**Rattus norvegicus Vat1l – Vesicle amine transport 1-like**

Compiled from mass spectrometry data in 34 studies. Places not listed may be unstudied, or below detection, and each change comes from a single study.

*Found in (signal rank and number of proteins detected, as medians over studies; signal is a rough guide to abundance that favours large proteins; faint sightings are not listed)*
* neurointermediate lobe of pituitary [rank 50 of 7400 (2 studies, 49 to 50)]
* trigeminal ganglion [rank 160 of 4800 (1 study)]
* medial amygdala [rank 270 of 4500 (1 study)]
* nucleus accumbens [rank 380 of 5900 (2 studies, 320 to 440)]
* cerebellum molecular layer [rank 370 of 5100 (1 study)]
* spinal cord [rank 630 of 6700 (2 studies, 580 to 680)]
* cerebellar white matter [rank 700 of 4900 (1 study)]
* oligodendrocyte precursor cells [rank 600 of 3400 (1 study)]
* spinal dorsal horn [rank 430 of 1700 (1 study)]
* PC12 cells [rank 900 of 3600 (1 study)]
* cochlea [rank 720 of 2000 (1 study)]
* brain [rank 950 of 3300 (5 studies, 600 to 1500)]
* hippocampus [rank 1200 of 4600 (8 studies, middle half 850 to 1900)]
* frontal cortex [rank 1500 of 5800 (2 studies, 850 to 2100)]
* neocortex [rank 1200 of 3300 (1 study)]
* INS-1E cells [rank 2500 of 10000 (1 study)]
* medial prefrontal cortex [rank 1700 of 4500 (1 study)]
* cortical neurons [rank 2000 of 4700 (1 study)]
* left atrium [rank 2800 of 5600 (1 study)]
* right atrium [rank 3000 of 5700 (1 study)]
* cerebral cortex [rank 2500 of 3900 (1 study)]
* right ventricle [rank 3000 of 5300 (1 study)]
* left ventricle [rank 3500 of 5400 (1 study)]
* heart [rank 4400 of 6700 (1 study)]
* heart primordium [rank 4600 of 7200 (1 study)]

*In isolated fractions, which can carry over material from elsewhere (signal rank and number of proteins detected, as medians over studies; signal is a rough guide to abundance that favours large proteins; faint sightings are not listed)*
* striatum, membranes [rank 560 of 2400 (1 study)]
* frontal cortex, synaptosomes [rank 980 of 6700 (1 study)]
* INS-1E cells, cytoplasm [rank 1200 of 6800 (1 study)]

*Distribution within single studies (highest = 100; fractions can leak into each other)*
* fractions of INS-1E cells: cytoplasm 100, whole 37, nucleus 2, membranes 2

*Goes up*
* hippocampus of 8.5-month-old male rats | NHE6 knockout vs wild type | 1.6x (n=7)

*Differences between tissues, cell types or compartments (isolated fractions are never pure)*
* Rattus norvegicus INS-1E cells | cytoplasm vs total lysate | 2.1x higher (n=3)
* Rattus norvegicus INS-1E cells | membrane fraction vs total lysate | 22x lower (n=3)
* Rattus norvegicus INS-1E cells | nucleus vs total lysate | 15x lower (n=3)